yjdI (Putative Cys-tRNA(Pro)/Cys-tRNA(Cys) deacylase YjdI), Bacillus subtilis

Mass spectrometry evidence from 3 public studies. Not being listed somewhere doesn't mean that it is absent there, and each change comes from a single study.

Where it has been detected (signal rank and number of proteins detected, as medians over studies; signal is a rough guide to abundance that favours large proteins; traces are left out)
- cultured cells	#840 of 1700 (1 study)
- pellicle biofilm	#1700 of 2500 (1 study)

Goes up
- Bacillus subtilis cultures grown in LB medium at 37 °C | ymcA deletion vs wild type, before heat shock | 2.8× (n=3)